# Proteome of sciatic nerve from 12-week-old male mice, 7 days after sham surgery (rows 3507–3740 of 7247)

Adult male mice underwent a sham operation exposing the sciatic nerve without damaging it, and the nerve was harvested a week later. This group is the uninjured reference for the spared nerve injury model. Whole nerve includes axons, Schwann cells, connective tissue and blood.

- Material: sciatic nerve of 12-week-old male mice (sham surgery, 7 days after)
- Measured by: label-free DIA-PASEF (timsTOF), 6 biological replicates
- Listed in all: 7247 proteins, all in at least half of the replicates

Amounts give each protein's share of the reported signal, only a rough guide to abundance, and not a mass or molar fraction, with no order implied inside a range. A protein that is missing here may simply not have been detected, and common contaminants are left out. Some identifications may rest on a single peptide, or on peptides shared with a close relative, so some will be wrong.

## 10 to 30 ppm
- Aars2 Alanine--tRNA ligase, mitochondrial [Q14CH7]
- Abcb7 Iron-sulfur clusters transporter ABCB7, mitochondrial [Q61102]
- Acap2 Arf-GAP with coiled-coil, ANK repeat and PH domain-containing protein 2 [Q6ZQK5]
- Acot11 Acyl-coenzyme A thioesterase 11 [Q8VHQ9]
- Acp6 Lysophosphatidic acid phosphatase type 6 [Q8BP40]
- Ada Adenosine deaminase [P03958]
- Afap1l2 Actin filament-associated protein 1-like 2 [Q5DTU0]
- Aga N(4)-(beta-N-acetylglucosaminyl)-L-asparaginase [Q64191]
- Aif1 Allograft inflammatory factor 1 [O70200]
- Aifm2 Ferroptosis suppressor protein 1 [Q8BUE4]
- Aimp2 Aminoacyl tRNA synthase complex-interacting multifunctional protein 2 [Q8R010]
- Alcam CD166 antigen [Q61490]
- Ampd1 AMP deaminase 1 [Q3V1D3]
- Appl2 DCC-interacting protein 13-beta [Q8K3G9]
- Arfgef1/Arfgef2 Brefeldin A-inhibited guanine nucleotide-exchange protein 1 [G3X9K3]
- Arhgap35 Rho GTPase-activating protein 35 [Q91YM2]
- Arhgef12 Rho guanine nucleotide exchange factor 12 [Q8R4H2]
- Arpp19/Ensa cAMP-regulated phosphoprotein 19 [P56212]
- Arvcf Splicing regulator ARVCF [P98203]
- Ate1 Arginyl-tRNA--protein transferase 1 [Q9Z2A5]
- Atxn7l3b Ataxin-7-like protein 3B [Q3UD01]
- B3glct Beta-1,3-glucosyltransferase [Q8BHT6]
- Brsk1 Serine/threonine-protein kinase BRSK1 [Q5RJI5]
- C1ra/C1rb Complement C1r-A subcomponent [Q8CG16]
- C2 Complement C2 [P21180]
- C5ar1 C5a anaphylatoxin chemotactic receptor 1 [P30993]
- Cand2 Cullin-associated NEDD8-dissociated protein 2 [Q6ZQ73]
- Cbr4 3-oxoacyl-[acyl-carrier-protein] reductase [Q91VT4]
- Ccar1 Cell division cycle and apoptosis regulator protein 1 [Q8CH18]
- Ccdc127 Coiled-coil domain-containing protein 127 [Q3TC33]
- Ccdc90b Coiled-coil domain-containing protein 90B, mitochondrial [Q8C3X2]
- Ccs Copper chaperone for superoxide dismutase [Q9WU84]
- Cd180 CD180 antigen [Q62192]
- Cd48 CD48 antigen [P18181]
- Cdc37l1 Hsp90 co-chaperone Cdc37-like 1 [Q9CZP7]
- Cdk4 Cyclin-dependent kinase 4 [P30285]
- Ciao1 Probable cytosolic iron-sulfur protein assembly protein CIAO1 [Q99KN2]
- Clstn1 Calsyntenin-1 [Q9EPL2]
- Cmas N-acylneuraminate cytidylyltransferase [Q99KK2]
- Cog7 Conserved oligomeric Golgi complex subunit 7 [Q3UM29]
- Colec12 Collectin-12 [Q8K4Q8]
- Commd2 COMM domain-containing protein 2 [Q8BXC6]
- Coro2a Coronin-2A [Q8C0P5]
- Cpox Oxygen-dependent coproporphyrinogen-III oxidase, mitochondrial [P36552]
- Ctdsp1 Carboxy-terminal domain RNA polymerase II polypeptide A small phosphatase 1 [P58466]
- Cul7 Cullin-7 [Q8VE73]
- Cyb5r2 NADH-cytochrome b5 reductase 2 [Q3KNK3]
- Cyp51a1 Lanosterol 14-alpha demethylase [Q8K0C4]
- Cytip/Snx27 Cytohesin-interacting protein [Q91VY6]
- Dab2ip Disabled homolog 2-interacting protein [Q3UHC7]
- Dcaf8 DDB1- and CUL4-associated factor 8 [Q8N7N5]
- Diablo Diablo IAP-binding mitochondrial protein [Q9JIQ3]
- Dip2a Disco-interacting protein 2 homolog A [Q8BWT5]
- Dkc1 H/ACA ribonucleoprotein complex subunit DKC1 [Q9ESX5]
- Dok1 Docking protein 1 [P97465]
- Dpp8 Dipeptidyl peptidase 8 [Q80YA7]
- Dpy30 Protein dpy-30 homolog [Q99LT0]
- Eefsec Selenocysteine-specific elongation factor [Q9JHW4]
- Eepd1 Endonuclease/exonuclease/phosphatase family domain-containing protein 1 [Q3TGW2]
- Eif2b4 Translation initiation factor eIF2B subunit delta [Q61749]
- Enpp4 Bis(5'-adenosyl)-triphosphatase enpp4 [Q8BTJ4]
- Ensa Alpha-endosulfine [P60840]
- Exoc8 Exocyst complex component 8 [Q6PGF7]
- Exosc3 Exosome complex component RRP40 [Q7TQK4]
- Fa2h Fatty acid 2-hydroxylase [Q5MPP0]
- Fads1 Acyl-CoA (8-3)-desaturase [Q920L1]
- Fer Tyrosine-protein kinase Fer [P70451]
- Fip1l1 Pre-mRNA 3'-end-processing factor FIP1 [Q9D824]
- Frzb Secreted frizzled-related protein 3 [P97401]
- Galnt1 Polypeptide N-acetylgalactosaminyltransferase 1 [O08912]
- Get4 Golgi to ER traffic protein 4 homolog [Q9D1H7]
- Gfer FAD-linked sulfhydryl oxidase ALR [P56213]
- Gfra1 GDNF family receptor alpha-1 [P97785]
- Glt8d1 Glycosyltransferase 8 domain-containing protein 1 [Q6NSU3]
- Gne Bifunctional UDP-N-acetylglucosamine 2-epimerase/N-acetylmannosamine kinase [Q91WG8]
- Golga3 Golgin subfamily A member 3 [P55937]
- Gstt2 Glutathione S-transferase theta-2 [Q61133]
- Helz Probable helicase with zinc finger domain [Q6DFV5]
- Hid1 Protein HID1 [Q8R1F6]
- Hmbs Porphobilinogen deaminase [P22907]
- Hmgcl Hydroxymethylglutaryl-CoA lyase, mitochondrial [P38060]
- Hspbp1 Hsp70-binding protein 1 [Q99P31]
- Icam1 Intercellular adhesion molecule 1 [P13597]
- Icam2 Intercellular adhesion molecule 2 [P35330]
- Igfals Insulin-like growth factor-binding protein complex acid labile subunit [P70389]
- Ilvbl 2-hydroxyacyl-CoA lyase 2 [Q8BU33]
- Inpp4a Inositol polyphosphate-4-phosphatase type I A [Q9EPW0]
- Inpp5d Phosphatidylinositol 3,4,5-trisphosphate 5-phosphatase 1 [Q9ES52]
- Itprid2 Protein ITPRID2 [Q922B9]
- Katnal1 Katanin p60 ATPase-containing subunit A-like 1 [Q8K0T4]
- Khnyn Protein KHNYN [Q80U38]
- Kif3a Kinesin-like protein KIF3A [P28741]
- Kifbp KIF-binding protein [Q6ZPU9]
- Kpna2 Importin subunit alpha-1 [P52293]
- L3hypdh Trans-L-3-hydroxyproline dehydratase [Q9CXA2]
- Lamtor2 Ragulator complex protein LAMTOR2 [Q9JHS3]
- Lhfpl6 LHFPL tetraspan subfamily member 6 protein [Q8BM86]
- Lpcat1 Lysophosphatidylcholine acyltransferase 1 [Q3TFD2]
- Lss Lanosterol synthase [Q8BLN5]
- Ltbp1 Latent-transforming growth factor beta-binding protein 1 [Q8CG19]
- Manba Beta-mannosidase [Q8K2I4]
- Mapkapk2 MAP kinase-activated protein kinase 2 [P49138]
- Masp2 Mannan-binding lectin serine protease 2 [Q91WP0]
- Mbl2 Mannose-binding protein C [P41317]
- Mcm2 DNA replication licensing factor MCM2 [P97310]
- Micos10 MICOS complex subunit Mic10 [Q7TNS2]
- Mindy2 Ubiquitin carboxyl-terminal hydrolase MINDY-2 [Q6PDI6]
- Mospd2 Motile sperm domain-containing protein 2 [Q9CWP6]
- Mrpl12 Large ribosomal subunit protein bL12m [Q9DB15]
- Mrpl9 Large ribosomal subunit protein bL9m [Q99N94]
- Mtm1 Myotubularin [Q9Z2C5]
- Mtmr12 Myotubularin-related protein 12 [Q80TA6]
- Mtmr6 Phosphatidylinositol-3,5-bisphosphate 3-phosphatase MTMR6 [Q8VE11]
- Mtnd1 NADH-ubiquinone oxidoreductase chain 1 [P03888]
- Mtnd5 NADH-ubiquinone oxidoreductase chain 5 [P03921]
- Mtr Methionine synthase [A6H5Y3]
- Mturn Maturin [Q8CGA4]
- Myo1f Unconventional myosin-If [P70248]
- Myot Myotilin [Q9JIF9]
- Naa25 N-alpha-acetyltransferase 25, NatB auxiliary subunit [Q8BWZ3]
- Ncf2 Neutrophil cytosol factor 2 [O70145]
- Ndufaf1 Complex I intermediate-associated protein 30, mitochondrial [Q9CWX2]
- Nf1 Neurofibromin [Q04690]
- Nfic Nuclear factor 1 C-type [P70255]
- Nfkb1 Nuclear factor NF-kappa-B p105 subunit [P25799]
- Nfu1 NFU1 iron-sulfur cluster scaffold homolog, mitochondrial [Q9QZ23]
- Nhp2 H/ACA ribonucleoprotein complex subunit 2 [Q9CRB2]
- Nisch Nischarin [Q80TM9]
- Nras GTPase NRas [P08556]
- Nrm Nurim [Q8VC65]
- Ntmt1 N-terminal Xaa-Pro-Lys N-methyltransferase 1 [Q8R2U4]
- Ntn4 Netrin-4 [Q9JI33]
- Nufip2 FMR1-interacting protein NUFIP2 [Q5F2E7]
- Numb Protein numb homolog [Q9QZS3]
- Nup160 Nuclear pore complex protein Nup160 [Q9Z0W3]
- Nup35 Nucleoporin NUP35 [Q8R4R6]
- Nxn Nucleoredoxin [P97346]
- Osbpl10/Osbpl11 Oxysterol-binding protein-related protein 10 [S4R1M9]
- Oxa1l Mitochondrial inner membrane protein OXA1L [Q8BGA9]
- Pals1 Protein PALS1 [Q9JLB2]
- Pde1c Dual specificity calcium/calmodulin-dependent 3',5'-cyclic nucleotide phosphodiesterase 1C [Q64338]
- Pde6d Retinal rod rhodopsin-sensitive cGMP 3',5'-cyclic phosphodiesterase subunit delta [O55057]
- Pdlim3 PDZ and LIM domain protein 3 [O70209]
- Pds5b Sister chromatid cohesion protein PDS5 homolog B [Q4VA53]
- Pgghg Protein-glucosylgalactosylhydroxylysine glucosidase [Q8BP56]
- Pggt1b Geranylgeranyl transferase type-1 subunit beta [Q8BUY9]
- Pglyrp2 N-acetylmuramoyl-L-alanine amidase [Q8VCS0]
- Pip4p1 Type 1 phosphatidylinositol 4,5-bisphosphate 4-phosphatase [Q3TWL2]
- Pitpnm2 Membrane-associated phosphatidylinositol transfer protein 2 [Q6ZPQ6]
- Pla2g15 Lysosomal phospholipase A and acyltransferase [Q8VEB4]
- Pnn Pinin [O35691]
- Polr2b DNA-directed RNA polymerase II subunit RPB2 [Q8CFI7]
- Ppcs Phosphopantothenate--cysteine ligase [Q8VDG5]
- Ppip5k2 Inositol hexakisphosphate and diphosphoinositol-pentakisphosphate kinase 2 [Q6ZQB6]
- Ppp4c Serine/threonine-protein phosphatase 4 catalytic subunit [P97470]
- Ptpn9 Tyrosine-protein phosphatase non-receptor type 9 [O35239]
- Ptprg Receptor-type tyrosine-protein phosphatase gamma [Q05909]
- Qprt Nicotinate-nucleotide pyrophosphorylase [carboxylating] [Q91X91]
- Rab34 Ras-related protein Rab-34 [Q64008]
- Rab3gap1 Rab3 GTPase-activating protein catalytic subunit [Q80UJ7]
- Ranbp10 Ran-binding protein 10 [Q6VN19]
- Rbck1 RanBP-type and C3HC4-type zinc finger-containing protein 1 [Q9WUB0]
- Rbms1/Rbms3 RNA-binding motif, single-stranded-interacting protein 1 [Q91W59]
- Reck Reversion-inducing cysteine-rich protein with Kazal motifs [Q9Z0J1]
- Reep1 Receptor expression-enhancing protein 1 [Q8BGH4]
- Rfk Riboflavin kinase [Q8CFV9]
- Rftn1 Raftlin [Q6A0D4]
- Rhot1 Mitochondrial Rho GTPase 1 [Q8BG51]
- Rimoc1 RAB7A-interacting MON1-CCZ1 complex subunit 1 [Q8BR90]
- Rnase4 Ribonuclease 4 [Q9JJH1]
- Rpa1 Replication protein A 70 kDa DNA-binding subunit [Q8VEE4]
- Rpa2 Replication protein A 32 kDa subunit [Q62193]
- S100a1 Protein S100-A1 [P56565]
- Saa4 Serum amyloid A-4 protein [P31532]
- Sart3 Spliceosome associated factor 3, U4/U6 recycling protein [Q9JLI8]
- Scamp5 Secretory carrier-associated membrane protein 5 [Q9JKD3]
- Sec14l2 SEC14-like protein 2 [Q99J08]
- Sec16a Protein transport protein Sec16A [E9QAT4]
- Sel1l Protein sel-1 homolog 1 [Q9Z2G6]
- Sephs1 Selenide, water dikinase 1 [Q8BH69]
- Serpina1c/Serpina1d/Serpina1e Alpha-1-antitrypsin 1-3 [Q00896]
- Sf3b5 Splicing factor 3B subunit 5 [Q923D4]
- Shc4 SHC-transforming protein 4 [Q6S5L9]
- Slc12a1/Slc12a2 Solute carrier family 12 member 1 [P55014]
- Slc12a4 Solute carrier family 12 member 4 [Q9JIS8]
- Slc29a1 Equilibrative nucleoside transporter 1 [Q9JIM1]
- Slc6a2 Sodium-dependent noradrenaline transporter [O55192]
- Slit3 Slit homolog 3 protein [Q9WVB4]
- Smarcb1 SWI/SNF-related matrix-associated actin-dependent regulator of chromatin subfamily B member 1 [Q9Z0H3]
- Snap47 Synaptosomal-associated protein 47 [Q8R570]
- Sp100 Nuclear autoantigen Sp-100 [O35892]
- Srpra Signal recognition particle receptor subunit alpha [Q9DBG7]
- Srsf9 Serine/arginine-rich splicing factor 9 [Q9D0B0]
- Stard5 StAR-related lipid transfer protein 5 [Q9EPQ7]
- Sting1 Stimulator of interferon genes protein [Q3TBT3]
- Stk38l Serine/threonine-protein kinase 38-like [Q7TSE6]
- Stmn3 Stathmin-3 [O70166]
- Ston2 Stonin-2 [Q8BZ60]
- Stx16 Syntaxin-16 [Q8BVI5]
- Svep1 Sushi, von Willebrand factor type A, EGF and pentraxin domain-containing protein 1 [A2AVA0]
- Syn2 Synapsin-2 [Q64332]
- Syngr1 Synaptogyrin-1 [O55100]
- Synpo2 Synaptopodin-2 [Q91YE8]
- Syvn1 E3 ubiquitin-protein ligase synoviolin [Q9DBY1]
- Tbc1d5 TBC1 domain family member 5 [Q80XQ2]
- Tdrd7 Tudor domain-containing protein 7 [Q8K1H1]
- Tfrc Transferrin receptor protein 1 [Q62351]
- Tle1/Tle3/Tle4 Transducin-like enhancer protein 1 [Q62440]
- Tmem106b Transmembrane protein 106B [Q80X71]
- Tmem119 Transmembrane protein 119 [Q8R138]
- Tmem263 Transmembrane protein 263 [Q9DAM7]
- Tmem87a Transmembrane protein 87A [Q8BXN9]
- Toe1 Target of EGR1 protein 1 [Q9D2E2]
- Tra2a Transformer-2 protein homolog alpha [Q6PFR5]
- Tram1 Translocating chain-associated membrane protein 1 [Q91V04]
- Trappc12 Trafficking protein particle complex subunit 12 [Q8K2L8]
- Tspo Translocator protein [P50637]
- U2surp U2 snRNP-associated SURP motif-containing protein [Q6NV83]
- Ubxn4 UBX domain-containing protein 4 [Q8VCH8]
- Uckl1 Uridine-cytidine kinase-like 1 [Q91YL3]
- Usp39 Ubiquitin carboxyl-terminal hydrolase 39 [Q3TIX9]
- Usp4 Ubiquitin carboxyl-terminal hydrolase 4 [P35123]
- Vav1 Proto-oncogene vav [P27870]
- Vcam1 Vascular cell adhesion protein 1 [P29533]
- Vps33a Vacuolar protein sorting-associated protein 33A [Q9D2N9]
- Vps39 Vam6/Vps39-like protein [Q8R5L3]
- Washc1 WASH complex subunit 1 [Q8VDD8]
- Washc5 WASH complex subunit 5 [Q8C2E7]
- Wdr7 WD repeat-containing protein 7 [Q920I9]
- Wls Protein wntless homolog [Q6DID7]
- Yap1 Transcriptional coactivator YAP1 [P46938]
- Zfp36l2 mRNA decay activator protein ZFP36L2 [P23949]
- Znf22 Zinc finger protein 22 [Q9ERU3]
- Zzef1 Zinc finger ZZ-type and EF-hand domain-containing protein 1 [Q5SSH7]